NCU00243 (Microtubule-associated protein RP/EB family member 1) in Neurospora crassa

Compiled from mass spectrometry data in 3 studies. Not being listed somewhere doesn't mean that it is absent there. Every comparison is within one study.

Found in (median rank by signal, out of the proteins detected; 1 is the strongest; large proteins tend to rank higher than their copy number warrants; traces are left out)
- cultured cells	rank 580 of 3200 (2 studies, 440 to 720)
- conidia	rank 690 of 3600 (1 study)
- mycelium	rank 770 of 3600 (1 study)